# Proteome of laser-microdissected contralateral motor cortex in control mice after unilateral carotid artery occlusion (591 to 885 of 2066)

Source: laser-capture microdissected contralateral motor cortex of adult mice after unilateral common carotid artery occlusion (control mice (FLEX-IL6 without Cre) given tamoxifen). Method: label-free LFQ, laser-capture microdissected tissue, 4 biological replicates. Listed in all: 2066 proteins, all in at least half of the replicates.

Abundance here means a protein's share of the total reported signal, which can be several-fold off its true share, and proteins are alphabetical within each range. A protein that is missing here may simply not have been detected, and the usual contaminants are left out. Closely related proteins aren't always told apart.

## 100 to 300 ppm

| gene | accession | name |
| --- | --- | --- |
| Aars1 | Q8BGQ7 | Alanine--tRNA ligase, cytoplasmic |
| Abi1 | Q8CBW3 | Abl interactor 1 |
| Acaa2 | Q8BWT1 | 3-ketoacyl-CoA thiolase, mitochondrial |
| Acadl | P51174 | Long-chain specific acyl-CoA dehydrogenase, mitochondrial |
| Actr1b | Q8R5C5 | Beta-centractin |
| Acyp1 | P56376 | Acylphosphatase-1 |
| Adam23 | Q9R1V7 | Disintegrin and metalloproteinase domain-containing protein 23 |
| Adap1 | E9PY16 | ArfGAP with dual PH domains 1 |
| Ahcy | P50247 | Adenosylhomocysteinase |
| Ak3 | Q9WTP7 | GTP:AMP phosphotransferase AK3, mitochondrial |
| Akap5 | D3YVF0 | A-kinase anchor protein 5 |
| Alcam | Q61490 | CD166 antigen |
| Ank3 | S4R2K9 | Ankyrin 3, epithelial |
| Anks1b | Q8BIZ1 | Ankyrin repeat and sterile alpha motif domain-containing protein 1B |
| Anxa7 | Q07076 | Annexin A7 |
| Ap2s1 | P62743 | AP-2 complex subunit sigma |
| Ap3b2 | Q9JME5 | AP-3 complex subunit beta-2 |
| Ap3d1 | O54774 | AP-3 complex subunit delta-1 |
| Arfgap1 | Q9EPJ9 | ADP-ribosylation factor GTPase-activating protein 1 |
| Arpc5 | Q9CPW4 | Actin-related protein 2/3 complex subunit 5 |
| Atl1 | Q8BH66 | Atlastin-1 |
| Atp2b4 | F7AAP4 | Calcium-transporting ATPase |
| Atp5mk | Q78IK2 | ATP synthase F(0) complex subunit k, mitochondrial |
| Bpnt1 | Q9Z0S1 | 3'(2'),5'-bisphosphate nucleotidase 1 |
| Bsg | P18572 | Basigin |
| Cacna2d1 | O08532 | Voltage-dependent calcium channel subunit alpha-2/delta-1 |
| Cct7 | P80313 | T-complex protein 1 subunit eta |
| Cdk5 | P49615 | Cyclin-dependent kinase 5 |
| Celf2 | Q9Z0H4 | CUGBP Elav-like family member 2 |
| Chchd3 | Q9CRB9 | MICOS complex subunit Mic19 |
| Chchd6 | Q91VN4 | MICOS complex subunit Mic25 |
| Clasp2 | Q8BRT1 | CLIP-associating protein 2 |
| Cmpk1 | Q9DBP5 | UMP-CMP kinase |
| Cndp2 | Q9D1A2 | Cytosolic non-specific dipeptidase |
| Cnrip1 | Q5M8N0 | CB1 cannabinoid receptor-interacting protein 1 |
| Cops4 | O88544 | COP9 signalosome complex subunit 4 |
| Coro1b | Q9WUM3 | Coronin-1B |
| Coro1c | Q9WUM4 | Coronin-1C |
| Crym | O54983 | Ketimine reductase mu-crystallin |
| Csnk2a1 | Q60737 | Casein kinase II subunit alpha |
| Cst3 | P21460 | Cystatin-C |
| Ctnnb1 | Q02248 | Catenin beta-1 |
| Cyb5b | Q9CQX2 | Cytochrome b5 type B |
| Cyrib | Q921M7 | CYFIP-related Rac1 interactor B |
| Dbnl | Q62418 | Drebrin-like protein |
| Ddt | O35215 | D-dopachrome decarboxylase |
| Ddx1 | Q91VR5 | ATP-dependent RNA helicase DDX1 |
| Ddx39b | Q9Z1N5 | Spliceosome RNA helicase Ddx39b |
| Ddx3x/D1Pas1 | Q62167 | ATP-dependent RNA helicase DDX3X |
| Diras2 | Q5PR73 | GTP-binding protein Di-Ras2 |
| Dlg1 | Q811D0 | Disks large homolog 1 |
| Dmtn | Q9WV69 | Dematin |
| Dnaja1 | P63037 | DnaJ homolog subfamily A member 1 |
| Dnaja2 | Q9QYJ0 | DnaJ homolog subfamily A member 2 |
| Dpp6 | Q9Z218 | A-type potassium channel modulatory protein DPP6 |
| Dpysl5 | Q9EQF6 | Dihydropyrimidinase-related protein 5 |
| Dusp3 | Q9D7X3 | Dual specificity protein phosphatase 3 |
| Dync1li1 | Q8R1Q8 | Cytoplasmic dynein 1 light intermediate chain 1 |
| Dynlrb1 | P62627 | Dynein light chain roadblock-type 1 |
| Ehd3 | Q9QXY6 | EH domain-containing protein 3 |
| Elavl1 | P70372 | ELAV-like protein 1 |
| Elavl2 | Q60899 | ELAV-like protein 2 |
| Elob | P62869 | Elongin-B |
| Eloc | P83940 | Elongin-C |
| Ensa | P60840 | Alpha-endosulfine |
| Epdr1 | Q99M71 | Mammalian ependymin-related protein 1 |
| Epn1 | Q80VP1 | Epsin-1 |
| Erc2 | Q6PH08 | ERC protein 2 |
| Erh | P84089 | Enhancer of rudimentary homolog |
| Etfb | Q9DCW4 | Electron transfer flavoprotein subunit beta |
| Fus | P56959 | RNA-binding protein FUS |
| G3bp2 | P97379 | Ras GTPase-activating protein-binding protein 2 |
| Gdap1 | O88741 | Ganglioside-induced differentiation-associated protein 1 |
| Glod4 | Q9CPV4 | Glyoxalase domain-containing protein 4 |
| Gmfb | Q9CQI3 | Glia maturation factor beta |
| Gnai2 | P08752 | Guanine nucleotide-binding protein G(i) subunit alpha-2 |
| Gng3 | P63216 | Guanine nucleotide-binding protein G(I)/G(S)/G(O) subunit gamma-3 |
| Gng7 | Q61016 | Guanine nucleotide-binding protein G(I)/G(S)/G(O) subunit gamma-7 |
| Gpd1l | Q3ULJ0 | Glycerol-3-phosphate dehydrogenase 1-like protein |
| Gphn | Q8BUV3 | Gephyrin |
| Gpm6b | P35803 | Neuronal membrane glycoprotein M6-b |
| Gprin1 | Q3UNH4 | G protein-regulated inducer of neurite outgrowth 1 |
| Grm3 | Q9QYS2 | Metabotropic glutamate receptor 3 |
| H1-5 | P43276 | Histone H1.5 |
| Hadhb | Q99JY0 | Trifunctional enzyme subunit beta, mitochondrial |
| Hagh | Q99KB8 | Hydroxyacylglutathione hydrolase, mitochondrial |
| Hapln1 | Q9QUP5 | Hyaluronan and proteoglycan link protein 1 |
| Hdgf | P51859 | Hepatoma-derived growth factor |
| Hdgfl3 | Q9JMG7 | Hepatoma-derived growth factor-related protein 3 |
| Hdhd2 | Q3UGR5 | Haloacid dehalogenase-like hydrolase domain-containing protein 2 |
| Hebp1 | Q9R257 | Heme-binding protein 1 |
| Hibadh | Q99L13 | 3-hydroxyisobutyrate dehydrogenase, mitochondrial |
| Hnrnpdl | D3YTQ3 | Heterogeneous nuclear ribonucleoprotein D-like |
| Hnrnpm | Q9D0E1 | Heterogeneous nuclear ribonucleoprotein M |
| Hnrnpr | Q8VHM5 | Heterogeneous nuclear ribonucleoprotein Q |
| Hnrnpul2 | Q00PI9 | Heterogeneous nuclear ribonucleoprotein U-like protein 2 |
| Hp1bp3 | Q3TEA8 | Heterochromatin protein 1-binding protein 3 |
| Hsd17b10 | O08756 | 3-hydroxyacyl-CoA dehydrogenase type-2 |
| Hyou1 | Q9JKR6 | Hypoxia up-regulated protein 1 |
| Idh2 | P54071 | Isocitrate dehydrogenase [NADP], mitochondrial |
| Iqsec1 | Q8R0S2 | IQ motif and SEC7 domain-containing protein 1 |
| Itpa | Q9D892 | Inosine triphosphate pyrophosphatase |
| Itpr1 | P11881 | Inositol 1,4,5-trisphosphate-gated calcium channel ITPR1 |
| Kgd4 | Q9CQX8 | Alpha-ketoglutarate dehydrogenase component 4 |
| Khdrbs1 | Q60749 | KH domain-containing, RNA-binding, signal transduction-associated protein 1 |
| Khsrp | Q3U0V1 | Far upstream element-binding protein 2 |
| Kiaa0513 | Q8R0A7 | Uncharacterized protein KIAA0513 |
| Kif21a | Q9QXL2 | Kinesin-like protein KIF21A |
| Kif5c | P28738 | Kinesin heavy chain isoform 5C |
| L1cam | P11627 | Neural cell adhesion molecule L1 |
| Lap3 | Q9CPY7 | Cytosol aminopeptidase |
| Letm1 | Q9Z2I0 | Mitochondrial proton/calcium exchanger protein |
| Lmnb2 | P21619 | Lamin-B2 |
| Ly6h | Q9WUC3 | Lymphocyte antigen 6H |
| Mag | P20917 | Myelin-associated glycoprotein |
| Map4 | P27546 | Microtubule-associated protein 4 |
| Mapk10 | Q61831 | Mitogen-activated protein kinase 10 |
| Mecp2 | Q9Z2D6 | Methyl-CpG-binding protein 2 |
| Mtch2 | Q791V5 | Mitochondrial carrier homolog 2 |
| Naca | Q60817 | Nascent polypeptide-associated complex subunit alpha |
| Nap1l4 | Q78ZA7 | Nucleosome assembly protein 1-like 4 |
| Ncald | Q91X97 | Neurocalcin-delta |
| Ndufb3 | Q9CQZ6 | NADH dehydrogenase [ubiquinone] 1 beta subcomplex subunit 3 |
| Ndufb5 | Q9CQH3 | NADH dehydrogenase [ubiquinone] 1 beta subcomplex subunit 5, mitochondrial |
| Ndufb6 | Q3UIU2 | NADH dehydrogenase [ubiquinone] 1 beta subcomplex subunit 6 |
| Ndufb9 | Q9CQJ8 | NADH dehydrogenase [ubiquinone] 1 beta subcomplex subunit 9 |
| Ndufs7 | Q9DC70 | NADH dehydrogenase [ubiquinone] iron-sulfur protein 7, mitochondrial |
| Ndufs8 | Q8K3J1 | NADH dehydrogenase [ubiquinone] iron-sulfur protein 8, mitochondrial |
| Ndufv3 | Q8BK30 | NADH dehydrogenase [ubiquinone] flavoprotein 3, mitochondrial |
| Nebl | Q9DC07 | LIM zinc-binding domain-containing Nebulette |
| Necap1 | Q9CR95 | Adaptin ear-binding coat-associated protein 1 |
| Nedd8 | P29595 | Ubiquitin-like protein NEDD8 |
| Nipsnap2 | O55126 | Protein NipSnap homolog 2 |
| Nono | Q99K48 | Non-POU domain-containing octamer-binding protein |
| Nsfl1c | Q9CZ44 | NSFL1 cofactor p47 |
| Ola1 | Q9CZ30 | Obg-like ATPase 1 |
| P4hb | P09103 | Protein disulfide-isomerase |
| Pacs1 | Q8K212 | Phosphofurin acidic cluster sorting protein 1 |
| Pcbp1 | P60335 | Poly(rC)-binding protein 1 |
| Pcbp2 | Q61990 | Poly(rC)-binding protein 2 |
| Pcsk1n | Q9QXV0 | ProSAAS |
| Pdap1 | Q3UHX2 | 28 kDa heat- and acid-stable phosphoprotein |
| Pdhx | Q8BKZ9 | Pyruvate dehydrogenase protein X component, mitochondrial |
| Pfkl | P12382 | ATP-dependent 6-phosphofructokinase, liver type |
| Pgm1 | Q9D0F9 | Phosphoglucomutase-1 |
| Pgrmc1 | O55022 | Membrane-associated progesterone receptor component 1 |
| Pip4k2b | Q80XI4 | Phosphatidylinositol 5-phosphate 4-kinase type-2 beta |
| Pip5k1c | O70161 | Phosphatidylinositol 4-phosphate 5-kinase type-1 gamma |
| Ppib | P24369 | Peptidyl-prolyl cis-trans isomerase B |
| Ppid | Q9CR16 | Peptidyl-prolyl cis-trans isomerase D |
| Ppme1 | Q8BVQ5 | Protein phosphatase methylesterase 1 |
| Ppp1cb | P62141 | Serine/threonine-protein phosphatase PP1-beta catalytic subunit |
| Ppp1r7 | Q3UM45 | Protein phosphatase 1 regulatory subunit 7 |
| Ppp1r9a | H3BJD6 | Neurabin-1 |
| Ppp1r9b | Q6R891 | Neurabin-2 |
| Ppp3cb | P48453 | Serine/threonine-protein phosphatase 2B catalytic subunit beta isoform |
| Ppp5c | Q60676 | Serine/threonine-protein phosphatase 5 |
| Prkar2a | P12367 | cAMP-dependent protein kinase type II-alpha regulatory subunit |
| Prps1/Prps2 | Q9D7G0 | Ribose-phosphate pyrophosphokinase 1 |
| Psip1 | Q99JF8 | PC4 and SFRS1-interacting protein |
| Psma1 | Q9R1P4 | Proteasome subunit alpha type-1 |
| Psma3 | O70435 | Proteasome subunit alpha type-3 |
| Psma6 | Q9QUM9 | Proteasome subunit alpha type-6 |
| Psma7 | Q9Z2U0 | Proteasome subunit alpha type-7 |
| Psmb4 | P99026 | Proteasome subunit beta type-4 |
| Psmb5 | O55234 | Proteasome subunit beta type-5 |
| Psmb6 | Q60692 | Proteasome subunit beta type-6 |
| Psmc4 | P54775 | 26S proteasome regulatory subunit 6B |
| Psmc6 | P62334 | 26S proteasome regulatory subunit 10B |
| Ptges3 | Q9R0Q7 | Prostaglandin E synthase 3 |
| Ptma | P26350 | Prothymosin alpha |
| Purb | O35295 | Transcriptional regulator protein Pur-beta |
| Pygm | Q9WUB3 | Glycogen phosphorylase, muscle form |
| Rab10 | P61027 | Ras-related protein Rab-10 |
| Rad23b | P54728 | UV excision repair protein RAD23 homolog B |
| Ranbp1 | P34022 | Ran-specific GTPase-activating protein |
| Rap2a | Q80ZJ1 | Ras-related protein Rap-2a |
| Rbmxl1 | Q91VM5 | RNA binding motif protein, X-linked-like-1 |
| Rock2 | P70336 | Rho-associated protein kinase 2 |
| Rpl10/Rpl10l | Q6ZWV3 | Large ribosomal subunit protein uL16 |
| Rpl10a | P53026 | Large ribosomal subunit protein uL1 |
| Rpl11 | Q9CXW4 | Large ribosomal subunit protein uL5 |
| Rpl12 | P35979 | Large ribosomal subunit protein uL11 |
| Rpl13a | P19253 | Large ribosomal subunit protein uL13 |
| Rpl14 | Q9CR57 | Large ribosomal subunit protein eL14 |
| Rpl15 | Q9CZM2 | Large ribosomal subunit protein eL15 |
| Rpl18a | P62717 | Large ribosomal subunit protein eL20 |
| Rpl21 | O09167 | Large ribosomal subunit protein eL21 |
| Rpl22 | P67984 | Large ribosomal subunit protein eL22 |
| Rpl23 | P62830 | Large ribosomal subunit protein uL14 |
| Rpl23a | P62751 | Large ribosomal subunit protein uL23 |
| Rpl24 | Q8BP67 | Large ribosomal subunit protein eL24 |
| Rpl27 | P61358 | Large ribosomal subunit protein eL27 |
| Rpl27a | P14115 | Large ribosomal subunit protein uL15 |
| Rpl28 | P41105 | Large ribosomal subunit protein eL28 |
| Rpl29 | P47915 | Large ribosomal subunit protein eL29 |
| Rpl30 | P62889 | Large ribosomal subunit protein eL30 |
| Rpl31 | P62900 | Large ribosomal subunit protein eL31 |
| Rpl34 | Q9D1R9 | Large ribosomal subunit protein eL34 |
| Rpl35 | Q6ZWV7 | Large ribosomal subunit protein uL29 |
| Rpl35a | O55142 | Large ribosomal subunit protein eL33 |
| Rpl7 | P14148 | Large ribosomal subunit protein uL30 |
| Rpl9 | P51410 | Large ribosomal subunit protein uL6 |
| Rplp0 | P14869 | Large ribosomal subunit protein uL10 |
| Rplp1 | P47955 | Large ribosomal subunit protein P1 |
| Rpn1 | Q91YQ5 | Dolichyl-diphosphooligosaccharide--protein glycosyltransferase subunit 1 |
| Rps10 | P63325 | Small ribosomal subunit protein eS10 |
| Rps14 | P62264 | Small ribosomal subunit protein uS11 |
| Rps15a | P62245 | Small ribosomal subunit protein uS8 |
| Rps16 | P14131 | Small ribosomal subunit protein uS9 |
| Rps20 | P60867 | Small ribosomal subunit protein uS10 |
| Rps21 | Q9CQR2 | Small ribosomal subunit protein eS21 |
| Rps23 | P62267 | Small ribosomal subunit protein uS12 |
| Rps24 | P62849 | Small ribosomal subunit protein eS24 |
| Rps27 | Q6ZWU9 | Small ribosomal subunit protein eS27 |
| Rps28 | P62858 | Small ribosomal subunit protein eS28 |
| Rufy3 | Q9D394 | Protein RUFY3 |
| S100a1 | P56565 | Protein S100-A1 |
| S100b | P50114 | Protein S100-B |
| Sars1 | P26638 | Serine--tRNA ligase, cytoplasmic |
| Scamp1 | Q8K021 | Secretory carrier-associated membrane protein 1 |
| Septin4 | P28661 | Septin-4 |
| Serbp1 | Q9CY58 | SERPINE1 mRNA-binding protein 1 |
| Sfxn5 | Q925N0 | Sideroflexin-5 |
| Sgip1 | Q8VD37 | SH3-containing GRB2-like protein 3-interacting protein 1 |
| Slc17a7 | Q3TXX4 | Vesicular glutamate transporter 1 |
| Slc4a10 | Q5DTL9 | Sodium-driven chloride bicarbonate exchanger |
| Slc4a4 | O88343 | Electrogenic sodium bicarbonate cotransporter 1 |
| Slc6a11 | P31650 | Sodium- and chloride-dependent GABA transporter 3 |
| Snrpd3 | P62320 | Small nuclear ribonucleoprotein Sm D3 |
| Spr | Q64105 | Sepiapterin reductase |
| Srr | Q9QZX7 | Serine racemase |
| Srsf3 | P84104 | Serine/arginine-rich splicing factor 3 |
| St13 | Q99L47 | Hsc70-interacting protein |
| Sub1 | P11031 | Activated RNA polymerase II transcriptional coactivator p15 |
| Sv2b | Q8BG39 | Synaptic vesicle glycoprotein 2B |
| Tardbp | Q921F2 | TAR DNA-binding protein 43 |
| Timm10 | P62073 | Mitochondrial import inner membrane translocase subunit Tim10 |
| Timm9 | Q9WV98 | Mitochondrial import inner membrane translocase subunit Tim9 |
| Tln2 | Q71LX4 | Talin-2 |
| Tom1l2 | Q5SRX1 | TOM1-like protein 2 |
| Tpp2 | Q64514 | Tripeptidyl-peptidase 2 |
| Tpt1 | P63028 | Translationally-controlled tumor protein |
| Tubb6 | Q922F4 | Tubulin beta-6 chain |
| Twf1 | Q91YR1 | Twinfilin-1 |
| Twf2 | Q9Z0P5 | Twinfilin-2 |
| Ube2l3 | P68037 | Ubiquitin-conjugating enzyme E2 L3 |
| Ugp2 | Q91ZJ5 | UTP--glucose-1-phosphate uridylyltransferase |
| Vapb | Q9QY76 | Vesicle-associated membrane protein-associated protein B |
| Vcan | Q62059 | Versican core protein |
| Vps35 | Q9EQH3 | Vacuolar protein sorting-associated protein 35 |
| Wasf1 | Q8R5H6 | Actin-binding protein WASF1 |
| Wbp2 | P97765 | WW domain-binding protein 2 |
| Wdr7 | Q920I9 | WD repeat-containing protein 7 |

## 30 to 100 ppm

| gene name | accession | name |
| --- | --- | --- |
| Ahsa1 | Q8BK64 | Activator of 90 kDa heat shock protein ATPase homolog 1 |
| Aldh7a1 | Q9DBF1 | Alpha-aminoadipic semialdehyde dehydrogenase |
| Arhgap1 | Q5FWK3 | Rho GTPase-activating protein 1 |
| Blmh | Q8R016 | Bleomycin hydrolase |
| Camk2d | Q6PHZ2 | Calcium/calmodulin-dependent protein kinase type II subunit delta |
| Caskin1 | Q6P9K8 | Caskin-1 |
| Cenpv | Q9CXS4 | Centromere protein V |
| Clu | Q06890 | Clusterin |
| Csnk2b | P67871 | Casein kinase II subunit beta |
| Cstb | Q62426 | Cystatin-B |
| Dhx9 | O70133 | ATP-dependent RNA helicase A |
| Dlg3 | P70175 | Disks large homolog 3 |
| Dync1i2 | O88487 | Cytoplasmic dynein 1 intermediate chain 2 |
| Flot1 | O08917 | Flotillin-1 |
| Gad1 | P48318 | Glutamate decarboxylase 1 |
| Gnaz | O70443 | Guanine nucleotide-binding protein G(z) subunit alpha |
| Gnb5 | P62881 | Guanine nucleotide-binding protein subunit beta-5 |
| Gpr158 | Q8C419 | Metabotropic glycine receptor |
| Grin1 | P35438 | Glutamate receptor ionotropic, NMDA 1 |
| Idh1 | O88844 | Isocitrate dehydrogenase [NADP] cytoplasmic |
| Lmnb1 | P14733 | Lamin-B1 |
| Msn | P26041 | Moesin |
| Nap1l1 | P28656 | Nucleosome assembly protein 1-like 1 |
| Nudc | O35685 | Nuclear migration protein nudC |
| Pdcd6ip | Q9WU78 | Programmed cell death 6-interacting protein |
| Ppa2 | Q91VM9 | Inorganic pyrophosphatase 2, mitochondrial |
| Prkce | P16054 | Protein kinase C epsilon type |
| Psmb1 | O09061 | Proteasome subunit beta type-1 |
| Psmd11 | Q8BG32 | 26S proteasome non-ATPase regulatory subunit 11 |
| Rab35 | Q6PHN9 | Ras-related protein Rab-35 |
| Rab5a | Q9CQD1 | Ras-related protein Rab-5A |
| Reep5 | Q60870 | Receptor expression-enhancing protein 5 |
| Rgs7 | O54829 | Regulator of G-protein signaling 7 |
| Rtcb | Q99LF4 | RNA-splicing ligase RtcB homolog |
| Sfxn1 | Q99JR1 | Sideroflexin-1 |
| Sumo2 | P61957 | Small ubiquitin-related modifier 2 |
| Tf | Q921I1 | Serotransferrin |
| Timm13 | P62075 | Mitochondrial import inner membrane translocase subunit Tim13 |
| Tollip | Q9QZ06 | Toll-interacting protein |
| Tppp3 | Q9CRB6 | Tubulin polymerization-promoting protein family member 3 |
| Usp14 | Q9JMA1 | Ubiquitin carboxyl-terminal hydrolase 14 |